Title: rsmD, Ribosomal RNA small subunit methyltransferase D, Escherichia coli [P0ADX9]

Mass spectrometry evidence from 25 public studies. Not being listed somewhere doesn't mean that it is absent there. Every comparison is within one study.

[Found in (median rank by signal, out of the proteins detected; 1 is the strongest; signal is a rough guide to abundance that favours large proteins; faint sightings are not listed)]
- cultured cells	no. 1100 of 2200 (21 studies, middle half 950 to 1400)
- cultured cells (Escherichia coli with Escherichia virus T7)	no. 1200 of 2700 (1 study)
- cultured cells (Escherichia coli with Escherichia phage hildybeyeler)	no. 1600 of 2400 (1 study)
- biofilm	no. 1600 of 2400 (1 study)

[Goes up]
- 90 min outgrowth vs stationary phase (0 min) [Escherichia coli K-12 cells growing in LB]: 3.4× (n=2)